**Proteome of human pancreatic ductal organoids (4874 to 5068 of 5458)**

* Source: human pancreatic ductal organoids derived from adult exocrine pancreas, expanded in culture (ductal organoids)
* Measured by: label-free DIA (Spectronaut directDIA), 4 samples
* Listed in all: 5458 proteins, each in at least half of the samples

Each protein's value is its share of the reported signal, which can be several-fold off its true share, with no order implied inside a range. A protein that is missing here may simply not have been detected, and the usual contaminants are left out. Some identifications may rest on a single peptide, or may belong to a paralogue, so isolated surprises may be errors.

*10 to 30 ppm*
Gene	Protein
AIRIM	AFG2-interacting ribosome maturation factor
ARG1	Arginase-1
ARHGEF5	Rho guanine nucleotide exchange factor 5
B3GALT5	Beta-1,3-galactosyltransferase 5
BORCS8	BLOC-1-related complex subunit 8
C1orf174	UPF0688 protein C1orf174
CDS1	Phosphatidate cytidylyltransferase 1
CFAP36	Cilia- and flagella-associated protein 36
COMMD8	COMM domain-containing protein 8
COPS9	COP9 signalosome complex subunit 9
DMD	Dystrophin
DNAJB12	DnaJ homolog subfamily B member 12
DOCK5	Dedicator of cytokinesis protein 5
DTNA	Dystrobrevin alpha
ENDOG	Endonuclease G, mitochondrial
FASTKD1	FAST kinase domain-containing protein 1, mitochondrial
FMNL2	Formin-like protein 2
FYN	Tyrosine-protein kinase Fyn
GXYLT1	Glucoside xylosyltransferase 1
H1-3	Histone H1.3
H2AX	Histone H2AX
HDDC3	Guanosine-3',5'-bis(diphosphate) 3'-pyrophosphohydrolase MESH1
IKBKB	Inhibitor of nuclear factor kappa-B kinase subunit beta
IRF2BP1	Interferon regulatory factor 2-binding protein 1
LIPA	Lysosomal acid lipase/cholesteryl ester hydrolase
LTV1	Protein LTV1 homolog
MCRIP2	MAPK regulated corepressor interacting protein 2
METTL13	eEF1A lysine and N-terminal methyltransferase
METTL15	12S rRNA N(4)-cytidine methyltransferase METTL15
MORC3	MORC family CW-type zinc finger protein 3
MRM3	rRNA methyltransferase 3, mitochondrial
MTUS1	Microtubule-associated tumor suppressor 1
NDC1	Nucleoporin NDC1
NFKBIB	NF-kappa-B inhibitor beta
NLRX1	NLR family member X1
OSBPL1A	Oxysterol-binding protein-related protein 1
PAM16	Mitochondrial import inner membrane translocase subunit TIM16
PEX26	Peroxisome assembly protein 26
PIK3AP1	Phosphoinositide 3-kinase adapter protein 1
POLG	DNA polymerase subunit gamma-1
POP1	Ribonucleases P/MRP protein subunit POP1
PPP1R12C	Protein phosphatase 1 regulatory subunit 12C
RAB2B	Ras-related protein Rab-2B
RAB3A	Ras-related protein Rab-3A
RABEP2	Rab GTPase-binding effector protein 2
RABGAP1L	Rab GTPase-activating protein 1-like
RALBP1	RalA-binding protein 1
RAP1GAP2	Rap1 GTPase-activating protein 2
RBM34	RNA-binding protein 34
RPP40	Ribonuclease P protein subunit p40
RTF2	Replication termination factor 2
SEC14L2	SEC14-like protein 2
SETD7	Histone-lysine N-methyltransferase SETD7
SH3D19	SH3 domain-containing protein 19
SLC35C2	Solute carrier family 35 member C2
SLC41A3	Solute carrier family 41 member 3
SLC4A1AP	Kanadaptin
SMARCD1	SWI/SNF-related matrix-associated actin-dependent regulator of chromatin subfamily D member 1
STAG1	Cohesin subunit SA-1
STAG2	Cohesin subunit SA-2
TAF6	Transcription initiation factor TFIID subunit 6
TBC1D22A	TBC1 domain family member 22A
THOC7	THO complex subunit 7
TMEM167B	Protein kish-B
TRAPPC11	Trafficking protein particle complex subunit 11
TRIAP1	TP53-regulated inhibitor of apoptosis 1
TRIM26	Tripartite motif-containing protein 26
TRMT5	tRNA (guanine(37)-N(1))-methyltransferase
TTC9	Tetratricopeptide repeat protein 9A
UCKL1	Uridine-cytidine kinase-like 1
VPS26C	Vacuolar protein sorting-associated protein 26C
XRN1	5'-3' exoribonuclease 1
ZBTB7A	Zinc finger and BTB domain-containing protein 7A
ZC3H13	Zinc finger CCCH domain-containing protein 13
ZC3HC1	Zinc finger C3HC-type protein 1
ZNF512	Zinc finger protein 512

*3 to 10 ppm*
Gene	Protein
ACSF2	Medium-chain acyl-CoA ligase ACSF2, mitochondrial
ADA	Adenosine deaminase
ANKLE2	Ankyrin repeat and LEM domain-containing protein 2
ANKS4B	Ankyrin repeat and SAM domain-containing protein 4B
ARMC6	Armadillo repeat-containing protein 6
ATG4A	Cysteine protease ATG4A
ATM	Serine-protein kinase ATM
B3GNT6	Acetylgalactosaminyl-O-glycosyl-glycoprotein beta-1,3-N-acetylglucosaminyltransferase
C1orf122	Uncharacterized protein C1orf122
C6orf47	Uncharacterized protein C6orf47
C9orf152	Uncharacterized protein C9orf152
CAPN9	Calpain-9
CASP4	Caspase-4
CCDC86	Coiled-coil domain-containing protein 86
CDK2AP1	Cyclin-dependent kinase 2-associated protein 1
CEACAM1	Cell adhesion molecule CEACAM1
CEBPZOS	Protein CEBPZOS
CKMT2	Creatine kinase S-type, mitochondrial
CLIC6	Chloride intracellular channel protein 6
CLN3	Battenin
CTDSPL2	CTD small phosphatase-like protein 2
DDX20	Probable ATP-dependent RNA helicase DDX20
DESI1	Desumoylating isopeptidase 1
DNAJC25	DnaJ homolog subfamily C member 25
DOHH	Deoxyhypusine hydroxylase
EED	Polycomb protein EED
EIF4G3	Eukaryotic translation initiation factor 4 gamma 3
EPHB3	Ephrin type-B receptor 3
EXOC6B	Exocyst complex component 6B
FAM83E	Protein FAM83E
FDX2	Ferredoxin-2, mitochondrial
FEZ2	Fasciculation and elongation protein zeta-2
FNBP4	Formin-binding protein 4
GGT6	Glutathione hydrolase 6
GOLGA1	Golgin subfamily A member 1
GPKOW	G-patch domain and KOW motifs-containing protein
GSTA2	Glutathione S-transferase A2
HDGFL3	Hepatoma-derived growth factor-related protein 3
HMG20A	High mobility group protein 20A
HOMER2	Homer protein homolog 2
INSIG2	Insulin-induced gene 2 protein
KIAA1143	Uncharacterized protein KIAA1143
KIAA1671	Uncharacterized protein KIAA1671
KIF3B	Kinesin-like protein KIF3B
KNTC1	Kinetochore-associated protein 1
MAGI1	Membrane-associated guanylate kinase, WW and PDZ domain-containing protein 1
MAP2K7	Dual specificity mitogen-activated protein kinase kinase 7
MAP4K4	Mitogen-activated protein kinase kinase kinase kinase 4
MBD1	Methyl-CpG-binding domain protein 1
MBD3	Methyl-CpG-binding domain protein 3
MED14	Mediator of RNA polymerase II transcription subunit 14
MED23	Mediator of RNA polymerase II transcription subunit 23
METTL2B	tRNA N(3)-cytidine methyltransferase METTL2B
MFAP1	Microfibrillar-associated protein 1
MGMT	Methylated-DNA--protein-cysteine methyltransferase
MIEF1	Mitochondrial ribosome and complex I assembly factor AltMIEF1
MLH1	DNA mismatch repair protein Mlh1
MTERF4	Transcription termination factor 4, mitochondrial
NAT1	Arylamine N-acetyltransferase 1
NDUFAF5	Arginine-hydroxylase NDUFAF5, mitochondrial
NFYB	Nuclear transcription factor Y subunit beta
NLRP2	NACHT, LRR and PYD domains-containing protein 2
NOP9	Nucleolar protein 9
NSUN5	28S rRNA (cytosine-C(5))-methyltransferase
PALS2	Protein PALS2
PCID2	PCI domain-containing protein 2
PCIF1	mRNA (2'-O-methyladenosine-N(6)-)-methyltransferase
PCM1	Pericentriolar material 1 protein
PLEKHF2	Pleckstrin homology domain-containing family F member 2
PLEKHJ1	Pleckstrin homology domain-containing family J member 1
POFUT1	GDP-fucose protein O-fucosyltransferase 1
POLG2	DNA polymerase subunit gamma-2
POMK	Protein O-mannose kinase
POU2F1	POU domain, class 2, transcription factor 1
PPP1R14B	Protein phosphatase 1 regulatory subunit 14B
PPP1R1B	Protein phosphatase 1 regulatory subunit 1B
PTPN2	Tyrosine-protein phosphatase non-receptor type 2
PVR	Poliovirus receptor
RAB12	Ras-related protein Rab-12
RAB3IP	Rab-3A-interacting protein
RANBP9	Ran-binding protein 9
RBBP6	E3 ubiquitin-protein ligase RBBP6
REPS2	RalBP1-associated Eps domain-containing protein 2
RFK	Riboflavin kinase
RGS10	Regulator of G-protein signaling 10
RIT1	GTP-binding protein Rit1
RNF214	RING finger protein 214
RPP25	Ribonuclease P protein subunit p25
RPUSD2	Pseudouridylate synthase RPUSD2
SCAF11	Protein SCAF11
SCRN3	Secernin-3
SLC25A12	Electrogenic aspartate/glutamate antiporter SLC25A12, mitochondrial
SPATA20	Spermatogenesis-associated protein 20
ST6GALNAC4	Alpha-N-acetyl-neuraminyl-2,3-beta-galactosyl-1,3-N-acetyl-galactosaminide alpha-2,6-sialyltransferase
STIM2	Stromal interaction molecule 2
SUMO3	Small ubiquitin-related modifier 3
TEFM	Transcription elongation factor, mitochondrial
TFF2	Trefoil factor 2
TM7SF3	Transmembrane 7 superfamily member 3
TMEM102	Transmembrane protein 102
TMEM147	BOS complex subunit TMEM147
TOR3A	Torsin-3A
TOX4	TOX high mobility group box family member 4
TRAPPC10	Trafficking protein particle complex subunit 10
TRMT1	tRNA (guanine(26)-N(2))-dimethyltransferase
TRMT6	tRNA (adenine(58)-N(1))-methyltransferase non-catalytic subunit TRM6
TTC4	Tetratricopeptide repeat protein 4
TTN	Titin
TUFT1	Tuftelin
UBE2Q1	Ubiquitin-conjugating enzyme E2 Q1
UBE2T	Ubiquitin-conjugating enzyme E2 T
UVSSA	UV-stimulated scaffold protein A
VPS35L	VPS35 endosomal protein-sorting factor-like
VPS37C	Vacuolar protein sorting-associated protein 37C
VSIG2	V-set and immunoglobulin domain-containing protein 2
WDR87	WD repeat-containing protein 87
YJU2	Splicing factor YJU2
ZCCHC9	Zinc finger CCHC domain-containing protein 9
ZZEF1	Zinc finger ZZ-type and EF-hand domain-containing protein 1